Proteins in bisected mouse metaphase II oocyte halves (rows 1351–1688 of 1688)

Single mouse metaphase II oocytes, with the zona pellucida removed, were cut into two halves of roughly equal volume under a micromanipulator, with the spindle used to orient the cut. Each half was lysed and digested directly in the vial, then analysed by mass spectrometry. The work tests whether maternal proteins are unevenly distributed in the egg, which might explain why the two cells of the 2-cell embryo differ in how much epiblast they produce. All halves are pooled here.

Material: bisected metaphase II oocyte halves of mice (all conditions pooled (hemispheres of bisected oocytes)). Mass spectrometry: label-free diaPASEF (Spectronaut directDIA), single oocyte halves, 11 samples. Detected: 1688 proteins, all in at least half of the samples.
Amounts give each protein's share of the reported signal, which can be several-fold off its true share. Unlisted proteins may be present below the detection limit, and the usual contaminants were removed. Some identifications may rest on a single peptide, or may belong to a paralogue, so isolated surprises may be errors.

rank	gene	protein	share (ppm)	detected_in
1351	Rln3	Relaxin-3	54	8/11
1352	Ssu72	RNA polymerase II subunit A C-terminal domain phosphatase SSU72	54	7/11
1353	Mcm3	DNA replication licensing factor MCM3	54	11/11
1354	Vapb	Vesicle-associated membrane protein-associated protein B	54	11/11
1355	Pmm2	Phosphomannomutase 2	54	11/11
1356	Ifitm3	Interferon-induced transmembrane protein 3	54	8/11
1357	Nsun2	RNA cytosine C(5)-methyltransferase NSUN2	54	9/11
1358	Naa30	N-alpha-acetyltransferase 30	54	11/11
1359	Pik3c3	Phosphatidylinositol 3-kinase catalytic subunit type 3	54	11/11
1360	Trafd1	TRAF-type zinc finger domain-containing protein 1	54	11/11
1361	Acads	Short-chain specific acyl-CoA dehydrogenase, mitochondrial	53	11/11
1362	Bpnt1	3'(2'),5'-bisphosphate nucleotidase 1	52	11/11
1363	Rab38	Ras-related protein Rab-38	52	9/11
1364	Hacd3	Very-long-chain (3R)-3-hydroxyacyl-CoA dehydratase 3	52	11/11
1365	Sirt5	NAD-dependent protein deacylase sirtuin-5, mitochondrial	52	9/11
1366	Adrm1	Proteasomal ubiquitin receptor ADRM1	52	9/11
1367	Plk1	Serine/threonine-protein kinase PLK1	52	9/11
1368	Ube3a	Ubiquitin-protein ligase E3A	52	11/11
1369	Lrrfip2	Leucine-rich repeat flightless-interacting protein 2	51	11/11
1370	Hat1	Histone acetyltransferase type B catalytic subunit	51	11/11
1371	Asf1a	Histone chaperone ASF1A	51	10/11
1372	Lmnb1	Lamin-B1	51	11/11
1373	Eif5b	Eukaryotic translation initiation factor 5B	51	9/11
1374	Itpa	Inosine triphosphate pyrophosphatase	51	9/11
1375	Trip13	Pachytene checkpoint protein 2 homolog	51	10/11
1376	Thg1l	Probable tRNA(His) guanylyltransferase	51	10/11
1377	Rcc2	Protein RCC2	50	7/11
1378	Znf207	BUB3-interacting and GLEBS motif-containing protein ZNF207	50	11/11
1379	Srprb	Signal recognition particle receptor subunit beta	50	11/11
1380	Mrpl12	Large ribosomal subunit protein bL12m	50	11/11
1381	Luc7l2	Putative RNA-binding protein Luc7-like 2	50	11/11
1382	Map2k1	Dual specificity mitogen-activated protein kinase kinase 1	49	11/11
1383	Fbl	rRNA 2'-O-methyltransferase fibrillarin	49	11/11
1384	Pdxp	Chronophin	49	9/11
1385	Arhgap1	Rho GTPase-activating protein 1	49	9/11
1386	Fmod	Fibromodulin	49	10/11
1387	Mrpl22	Large ribosomal subunit protein uL22m	48	8/11
1388	Trap1	Heat shock protein 75 kDa, mitochondrial	48	11/11
1389	Cgn	Cingulin	48	11/11
1390	Sf3b3	Splicing factor 3B subunit 3	48	11/11
1391	Pramel25	PRAME-like 25	48	10/11
1392	Cd55	Complement decay-accelerating factor, GPI-anchored	48	9/11
1393	Hmga1	High mobility group protein HMG-I/HMG-Y	48	9/11
1394	Faf1	FAS-associated factor 1	47	11/11
1395	Prkag1	5'-AMP-activated protein kinase subunit gamma-1	47	10/11
1396	Ndufa12	NADH dehydrogenase [ubiquinone] 1 alpha subcomplex subunit 12	47	11/11
1397	Tp53bp1	TP53-binding protein 1	47	11/11
1398	Ca2	Carbonic anhydrase 2	47	10/11
1399	Hmgb3	High mobility group protein B3	47	7/11
1400	Accsl	Probable inactive 1-aminocyclopropane-1-carboxylate synthase-like protein 2	47	10/11
1401	Twf1	Twinfilin-1	47	11/11
1402	Ube2o	(E3-independent) E2 ubiquitin-conjugating enzyme UBE2O	47	11/11
1403	Ezr	Ezrin	47	10/11
1404	Vti1b	Vesicle transport through interaction with t-SNAREs homolog 1B	46	8/11
1405	Bgn/Dcn	Biglycan	46	9/11
1406	Hsd17b7	3-keto-steroid reductase/17-beta-hydroxysteroid dehydrogenase 7	46	10/11
1407	Pdlim1	PDZ and LIM domain protein 1	46	10/11
1408	Ilf3	Interleukin enhancer-binding factor 3	46	10/11
1409	Dut	Deoxyuridine 5'-triphosphate nucleotidohydrolase	46	11/11
1410	Lars1	Leucine--tRNA ligase, cytoplasmic	46	11/11
1411	Oas1h	Isoform of Q8VI97, 2'-5' oligoadenylate synthetase 1H	46	11/11
1412	Med30	Mediator of RNA polymerase II transcription subunit 30	45	10/11
1413	Plxnb2	Plexin-B2	45	10/11
1414	Mdm4	Protein Mdm4	45	11/11
1415	Ndufa2	NADH dehydrogenase [ubiquinone] 1 alpha subcomplex subunit 2	45	11/11
1416	Cnot1	CCR4-NOT transcription complex subunit 1	45	11/11
1417	Pnp	Purine nucleoside phosphorylase	45	7/11
1418	Far1	Fatty acyl-CoA reductase 1	45	10/11
1419	Kntc1	Kinetochore-associated protein 1	45	6/11
1420	Ppil1	Peptidyl-prolyl cis-trans isomerase-like 1	45	9/11
1421	Cnpy2	Protein canopy homolog 2	45	6/11
1422	Kif2a	Kinesin-like protein KIF2A	45	11/11
1423	Ogfod3	2-oxoglutarate and iron-dependent oxygenase domain-containing protein 3	45	10/11
1424	Snrpd1	Small nuclear ribonucleoprotein Sm D1	44	11/11
1425	Pigk	GPI-anchor transamidase	44	11/11
1426	Stom	Stomatin	44	11/11
1427	Wtap	Pre-mRNA-splicing regulator WTAP	44	9/11
1428	Caprin1	Caprin-1	44	8/11
1429	Ccdc6	Coiled-coil domain-containing protein 6	43	11/11
1430	Ptbp1	Polypyrimidine tract-binding protein 1	43	9/11
1431	Gpx1	Glutathione peroxidase 1	43	11/11
1432	Acsl4	Long-chain-fatty-acid--CoA ligase 4	43	11/11
1433	Cacybp	Calcyclin-binding protein	43	10/11
1434	Slc35b2	Adenosine 3'-phospho 5'-phosphosulfate transporter 1	43	7/11
1435	Rangap1	Ran GTPase-activating protein 1	42	10/11
1436	Prpf8	Pre-mRNA-processing-splicing factor 8	42	11/11
1437	Stx5	Syntaxin-5	42	11/11
1438	Adsl	Adenylosuccinate lyase	42	11/11
1439	Acbd5	Acyl-CoA-binding domain-containing protein 5	42	11/11
1440	Larp4b	La-related protein 4B	42	10/11
1441	Csnk2a1	Casein kinase II subunit alpha	42	11/11
1442	Msra	Mitochondrial peptide methionine sulfoxide reductase	41	11/11
1443	Usp28	Ubiquitin carboxyl-terminal hydrolase 28	41	10/11
1444	Eci1	Enoyl-CoA delta isomerase 1, mitochondrial	41	11/11
1445	Prkar1a	cAMP-dependent protein kinase type I-alpha regulatory subunit	41	11/11
1446	Arpc4	Actin-related protein 2/3 complex subunit 4	41	10/11
1447	Arhgef16	Rho guanine nucleotide exchange factor 16	41	10/11
1448	Sri	Sorcin	41	9/11
1449	Rpa2	Replication protein A 32 kDa subunit	40	8/11
1450	Fbp2	Fructose-1,6-bisphosphatase isozyme 2	40	10/11
1451	Srsf9	Serine/arginine-rich splicing factor 9	40	10/11
1452	Pdap1	28 kDa heat- and acid-stable phosphoprotein	40	8/11
1453	Cox7a2l	Cytochrome c oxidase subunit 7A2-like, mitochondrial	40	11/11
1454	Hsdl2	Hydroxysteroid dehydrogenase-like protein 2	40	11/11
1455	Apool	MICOS complex subunit Mic27	40	11/11
1456	Esrp1	Epithelial splicing regulatory protein 1	40	11/11
1457	Cpsf7	Cleavage and polyadenylation specificity factor subunit 7	39	10/11
1458	Dync1i2	Cytoplasmic dynein 1 intermediate chain 2	39	11/11
1459	Sec62	Translocation protein SEC62	39	11/11
1460	Capn1	Calpain-1 catalytic subunit	39	9/11
1461	Wars1	Tryptophan--tRNA ligase, cytoplasmic	39	11/11
1462	Sptbn1	Spectrin beta chain, non-erythrocytic 1	39	9/11
1463	Vamp8	Vesicle-associated membrane protein 8	39	10/11
1464	Apoe	Apolipoprotein E	39	11/11
1465	Snrnp200	U5 small nuclear ribonucleoprotein 200 kDa helicase	39	7/11
1466	Prmt5	Protein arginine N-methyltransferase 5	39	9/11
1467	Abraxas2	BRISC complex subunit Abraxas 2	39	8/11
1468	Mff	Mitochondrial fission factor	39	11/11
1469	Khsrp	Far upstream element-binding protein 2	38	10/11
1470	Sec31a	Protein transport protein Sec31A	38	11/11
1471	Ube2t	Ubiquitin-conjugating enzyme E2 T	38	11/11
1472	Gcat	2-amino-3-ketobutyrate coenzyme A ligase, mitochondrial	38	11/11
1473	Sytl4	Synaptotagmin-like protein 4	38	9/11
1474	Lyrm4	LYR motif-containing protein 4	38	10/11
1475	Sf3b5	Splicing factor 3B subunit 5	38	10/11
1476	Akap1	A-kinase anchor protein 1, mitochondrial	38	10/11
1477	Ndufa5	NADH dehydrogenase [ubiquinone] 1 alpha subcomplex subunit 5	37	11/11
1478	Sil1	Nucleotide exchange factor SIL1	37	11/11
1479	Rida	2-iminobutanoate/2-iminopropanoate deaminase	37	10/11
1480	Nit2	Omega-amidase NIT2	37	8/11
1481	Dctn3	Dynactin subunit 3	37	8/11
1482	Rab4b	Ras-related protein Rab-4B	37	8/11
1483	Dnajc13	Isoform of D4AFX7, DnaJ heat shock protein family (Hsp40) member C13	37	11/11
1484	Ciapin1	Anamorsin	37	9/11
1485	Vps4a	Vacuolar protein sorting-associated protein 4A	37	9/11
1486	Lcn2	Neutrophil gelatinase-associated lipocalin	37	9/11
1487	Myof	Myoferlin	36	8/11
1488	Atp6v1d	V-type proton ATPase subunit D	36	9/11
1489	Got1	Aspartate aminotransferase, cytoplasmic	36	7/11
1490	Pcnp	PEST proteolytic signal-containing nuclear protein	36	10/11
1491	Amacr	Alpha-methylacyl-CoA racemase	36	10/11
1492	Fmr1	Fragile X messenger ribonucleoprotein 1	36	11/11
1493	Fam114a2	Protein FAM114A2	36	7/11
1494	Nif3l1	NIF3-like protein 1	35	8/11
1495	Pttg1	Securin	35	10/11
1496	Pter	N-acetyltaurine hydrolase	35	10/11
1497	Vamp4	Vesicle-associated membrane protein 4	35	10/11
1498	Bola1	BolA-like protein 1	34	11/11
1499	Rpe	Ribulose-phosphate 3-epimerase	34	8/11
1500	Gdi1	Rab GDP dissociation inhibitor alpha	34	8/11
1501	Aktip	AKT-interacting protein	34	8/11
1502	Ndrg4	Protein NDRG4	34	9/11
1503	Wdr13	WD repeat-containing protein 13	34	10/11
1504	Smu1	WD40 repeat-containing protein SMU1	34	10/11
1505	Cab39	Calcium-binding protein 39	33	10/11
1506	Emd	Emerin	33	7/11
1507	Fbxw11	F-box/WD repeat-containing protein 11	33	10/11
1508	Naa11/Naa10	N-alpha-acetyltransferase 11	33	10/11
1509	Nfxl1	Nuclear transcription factor, X-box-binding-like 1	33	11/11
1510	Atp2b1	Plasma membrane calcium-transporting ATPase 1	33	11/11
1511	Kars1	Lysine--tRNA ligase	33	9/11
1512	Myo18a	Unconventional myosin-XVIIIa	33	9/11
1513	Vars1	Valine--tRNA ligase	33	10/11
1514	Kif2c	Kinesin-like protein KIF2C	32	9/11
1515	Fam107b	Protein FAM107B	32	8/11
1516	Poldip2	Polymerase delta-interacting protein 2	32	6/11
1517	S100a16	Protein S100-A16	31	9/11
1518	Mark2	Serine/threonine-protein kinase MARK2	31	8/11
1519	Ndufb10	NADH dehydrogenase [ubiquinone] 1 beta subcomplex subunit 10	31	7/11
1520	Slirp	SRA stem-loop-interacting RNA-binding protein, mitochondrial	31	6/11
1521	Lztfl1	Leucine zipper transcription factor-like protein 1	31	7/11
1522	Api5	Apoptosis inhibitor 5	31	11/11
1523	Ethe1	Persulfide dioxygenase ETHE1, mitochondrial	31	11/11
1524	Tpm2	Tropomyosin beta chain	31	7/11
1525	Edf1	Endothelial differentiation-related factor 1	31	9/11
1526	Psmd10	26S proteasome non-ATPase regulatory subunit 10	31	8/11
1527	Paics	Bifunctional phosphoribosylaminoimidazole carboxylase/phosphoribosylaminoimidazole succinocarboxamide synthetase	30	10/11
1528	Dnm2	Dynamin-2	30	10/11
1529	Dync1li1	Cytoplasmic dynein 1 light intermediate chain 1	30	11/11
1530	Pnpo	Pyridoxine-5'-phosphate oxidase	30	8/11
1531	Ndufs4	NADH dehydrogenase [ubiquinone] iron-sulfur protein 4, mitochondrial	30	10/11
1532	Lamtor4	Ragulator complex protein LAMTOR4	30	10/11
1533	Ide	Insulin-degrading enzyme	30	9/11
1534	U2af1	Splicing factor U2AF 35 kDa subunit	29	9/11
1535	Gstk1	Glutathione S-transferase kappa 1	29	6/11
1536	Jagn1	Protein jagunal homolog 1	29	10/11
1537	Csnk2b	Casein kinase II subunit beta	29	7/11
1538	Scamp1	Secretory carrier-associated membrane protein 1	29	11/11
1539	Rala	Ras-related protein Ral-A	29	9/11
1540	Prpf6	Pre-mRNA-processing factor 6	29	9/11
1541	Cobll1	Cordon-bleu protein-like 1	29	7/11
1542	Mapk3	Mitogen-activated protein kinase 3	29	9/11
1543	Kif20a	Kinesin-like protein KIF20A	29	11/11
1544	Ipo8	Importin-8	29	9/11
1545	Ctnna1	Catenin alpha-1	28	11/11
1546	Synj2bp	Synaptojanin-2-binding protein	28	10/11
1547	Dctn1	Dynactin subunit 1	28	11/11
1548	Luc7l3	Luc7-like protein 3	28	9/11
1549	Snrpb/Snrpn	Small nuclear ribonucleoprotein-associated protein B	28	7/11
1550	Nae1	NEDD8-activating enzyme E1 regulatory subunit	28	7/11
1551	Aurkc	Aurora kinase C	27	9/11
1552	Fsd1	Fibronectin type III and SPRY domain-containing protein 1	27	11/11
1553	Timm9	Mitochondrial import inner membrane translocase subunit Tim9	27	10/11
1554	S100a11	Protein S100-A11	27	6/11
1555	Parp1	Poly [ADP-ribose] polymerase 1	27	7/11
1556	Syap1	Synapse-associated protein 1	27	9/11
1557	Acaa1b/Acaa1a	3-ketoacyl-CoA thiolase B, peroxisomal	27	11/11
1558	Fxn	Frataxin, mitochondrial	27	10/11
1559	Vcpkmt	Protein N-lysine methyltransferase METTL21D	27	11/11
1560	Tpm4	Tropomyosin alpha-4 chain	27	6/11
1561	Enoph1	Enolase-phosphatase E1	27	8/11
1562	Txndc12	Thioredoxin domain-containing protein 12	26	11/11
1563	Baiap2l1	BAR/IMD domain-containing adapter protein 2-like 1	26	10/11
1564	Erp44	Endoplasmic reticulum resident protein 44	26	10/11
1565	Mesd	LRP chaperone MESD	26	8/11
1566	Basp1	Brain acid soluble protein 1	26	8/11
1567	Tollip	Toll-interacting protein	26	10/11
1568	Pigt	GPI-anchor transamidase component PIGT	26	9/11
1569	Tax1bp1	Tax1-binding protein 1 homolog	25	9/11
1570	Tcl1b5	Protein TCL1B5	25	8/11
1571	Cstb	Cystatin-B	25	9/11
1572	Osbp	Oxysterol-binding protein 1	25	11/11
1573	Uqcrq	Cytochrome b-c1 complex subunit 8	25	10/11
1574	Lmo7	LIM domain only 7	25	11/11
1575	Dynlt1	Dynein light chain Tctex-type 1	25	10/11
1576	Brk1	Protein BRICK1	25	6/11
1577	Aldh16a1	Aldehyde dehydrogenase family 16 member A1	24	8/11
1578	Anxa3	Annexin A3	24	7/11
1579	Cnbp	CCHC-type zinc finger nucleic acid binding protein	24	8/11
1580	Pex13	Peroxisomal membrane protein PEX13	24	8/11
1581	Cirbp	Cold-inducible RNA-binding protein	24	8/11
1582	Hccs	Holocytochrome c-type synthase	24	8/11
1583	Adpgk	ADP-dependent glucokinase	24	10/11
1584	Ppp3ca	Protein phosphatase 3 catalytic subunit alpha	24	6/11
1585	Focad	Focadhesin	24	10/11
1586	Wwc2	Protein WWC2	24	8/11
1587	Bzw1	eIF5-mimic protein 2	24	7/11
1588	Hmces	Abasic site processing protein HMCES	23	10/11
1589	Ass1	Argininosuccinate synthase	23	6/11
1590	Becn1	Beclin-1	23	7/11
1591	Eif3h	Eukaryotic translation initiation factor 3 subunit H	23	9/11
1592	Cmbl	Carboxymethylenebutenolidase homolog	23	8/11
1593	Amdhd2	N-acetylglucosamine-6-phosphate deacetylase	23	8/11
1594	Necap2	Adaptin ear-binding coat-associated protein 2	23	9/11
1595	Lamtor1	Ragulator complex protein LAMTOR1	23	7/11
1596	Postn	Periostin	23	6/11
1597	Cast	Calpastatin	23	11/11
1598	Gcc2	GRIP and coiled-coil domain-containing protein 2	23	10/11
1599	Uqcr10	Cytochrome b-c1 complex subunit 9	23	10/11
1600	Fermt3	Fermitin family homolog 3	23	6/11
1601	Dnajc8	DnaJ homolog subfamily C member 8	22	7/11
1602	Skic8	Superkiller complex protein 8	22	8/11
1603	Abr	Active breakpoint cluster region-related protein	22	6/11
1604	Top1	DNA topoisomerase 1	22	8/11
1605	Ndufb8	NADH dehydrogenase [ubiquinone] 1 beta subcomplex subunit 8, mitochondrial	22	6/11
1606	Arf6	ADP-ribosylation factor 6	22	8/11
1607	Cul3	Cullin-3	22	11/11
1608	Armc10	Armadillo repeat-containing protein 10	22	7/11
1609	Wdr20	WD repeat-containing protein 20	21	7/11
1610	Cd9	CD9 antigen	21	9/11
1611	Mpc2	Mitochondrial pyruvate carrier 2	21	7/11
1612	Mrpl27	Large ribosomal subunit protein bL27m	21	6/11
1613	Pcyox1	Prenylcysteine oxidase 1	21	6/11
1614	Blvra	Biliverdin reductase A	21	6/11
1615	Psmc5	26S proteasome regulatory subunit 8	20	9/11
1616	Ppme1	Protein phosphatase methylesterase 1	20	8/11
1617	Spr	Sepiapterin reductase	20	8/11
1618	Ndufv1	NADH dehydrogenase [ubiquinone] flavoprotein 1, mitochondrial	20	6/11
1619	Parp12	Protein mono-ADP-ribosyltransferase PARP12	20	9/11
1620	Pitpna	Phosphatidylinositol transfer protein alpha isoform	20	8/11
1621	Kif14	Kinesin-like protein KIF14	19	9/11
1622	Pex5	Peroxisomal targeting signal 1 receptor	19	9/11
1623	S100a14	Protein S100-A14	19	9/11
1624	Nhlrc2	NHL repeat-containing protein 2	19	8/11
1625	Sbds	Ribosome maturation protein SBDS	19	8/11
1626	Itgb1	Integrin beta-1	19	9/11
1627	Snu13	NHP2-like protein 1	19	7/11
1628	Pak1	Serine/threonine-protein kinase PAK 1	19	9/11
1629	Dnajb1	DnaJ homolog subfamily B member 1	18	9/11
1630	Golm1	Golgi membrane protein 1	18	10/11
1631	Lamtor5	Ragulator complex protein LAMTOR5	18	9/11
1632	Ndufs6	NADH dehydrogenase [ubiquinone] iron-sulfur protein 6, mitochondrial	18	7/11
1633	Srsf3	Serine/arginine-rich splicing factor 3	18	10/11
1634	Mob1b/Mob1a	MOB kinase activator 1B	18	9/11
1635	Snrpd3	Small nuclear ribonucleoprotein Sm D3	18	6/11
1636	Rgs10	Regulator of G-protein signaling 10	18	7/11
1637	Mat1a	S-adenosylmethionine synthase isoform type-1	17	8/11
1638	Dazl	Deleted in azoospermia-like	17	7/11
1639	Hmgn2	Non-histone chromosomal protein HMG-17	17	7/11
1640	Tnks1bp1	182 kDa tankyrase-1-binding protein	17	9/11
1641	Fermt2	Fermitin family homolog 2	17	8/11
1642	Aurka	Aurora kinase A	17	8/11
1643	Pisd	Phosphatidylserine decarboxylase proenzyme, mitochondrial	17	6/11
1644	Snx6	Sorting nexin-6	16	6/11
1645	Pik3r4	Phosphoinositide 3-kinase regulatory subunit 4	16	8/11
1646	Psma2	Proteasome subunit alpha type-2	16	8/11
1647	Wee2	Wee1-like protein kinase 2	15	9/11
1648	Mtdh	Protein LYRIC	15	7/11
1649	Dnajc11	DnaJ homolog subfamily C member 11	14	6/11
1650	Mtx2	Metaxin-2	14	6/11
1651	Mtap	S-methyl-5'-thioadenosine phosphorylase	14	8/11
1652	Asns	Asparagine synthetase [glutamine-hydrolyzing]	14	6/11
1653	Psme1	Proteasome activator complex subunit 1	13	6/11
1654	Nup107	Nuclear pore complex protein Nup107	13	7/11
1655	Vipas39	Spermatogenesis-defective protein 39 homolog	13	7/11
1656	Uchl5	Ubiquitin carboxyl-terminal hydrolase isozyme L5	13	9/11
1657	Mt2	Metallothionein-2	13	6/11
1658	Prkar2a/Prkar2b	cAMP-dependent protein kinase type II-alpha regulatory subunit	13	7/11
1659	Hsd17b12	Very-long-chain 3-oxoacyl-CoA reductase	13	9/11
1660	Abhd16a	Phosphatidylserine lipase ABHD16A	13	7/11
1661	Uxs1	UDP-glucuronic acid decarboxylase 1	13	8/11
1662	Farsb	Phenylalanine--tRNA ligase beta subunit	12	7/11
1663	Rabggtb	Geranylgeranyl transferase type-2 subunit beta	12	6/11
1664	Snrpc	U1 small nuclear ribonucleoprotein C	12	6/11
1665	Atad3a	ATPase family AAA domain-containing protein 3A	12	7/11
1666	Hdgf	Hepatoma-derived growth factor	12	6/11
1667	Srrt	Serrate RNA effector molecule homolog	11	6/11
1668	Tiprl	TIP41-like protein	11	8/11
1669	Trappc11	Trafficking protein particle complex subunit 11	11	7/11
1670	Hmgcs1	Hydroxymethylglutaryl-CoA synthase, cytoplasmic	11	9/11
1671	Btrc	F-box/WD repeat-containing protein 1A	11	7/11
1672	Ppm1f	Protein phosphatase 1F	11	8/11
1673	Sumo1	Small ubiquitin-related modifier 1	10	7/11
1674	Ndufs8	NADH dehydrogenase [ubiquinone] iron-sulfur protein 8, mitochondrial	10	8/11
1675	Prmt1	Protein arginine N-methyltransferase 1	9.7	7/11
1676	Klhl18	Kelch-like protein 18	9.3	6/11
1677	Spats2	Spermatogenesis-associated serine-rich protein 2	9	8/11
1678	Ube2a	Ubiquitin-conjugating enzyme E2 A	8.9	7/11
1679	Ckap4	Cytoskeleton-associated protein 4	8.5	7/11
1680	Syvn1	E3 ubiquitin-protein ligase synoviolin	8.5	6/11
1681	Akirin2	Akirin-2	8.3	6/11
1682	Mboat7	Membrane-bound acylglycerophosphatidylinositol O-acyltransferase MBOAT7	8.2	6/11
1683	Lamtor3	Ragulator complex protein LAMTOR3	8.1	8/11
1684	Mix23	Protein MIX23	8	6/11
1685	Wnk2	Serine/threonine-protein kinase WNK2	7.1	6/11
1686	Dazap1	DAZ-associated protein 1	7.1	7/11
1687	Golga5	Golgin subfamily A member 5	6.4	6/11
1688	Picalm	Phosphatidylinositol-binding clathrin assembly protein	3.8	6/11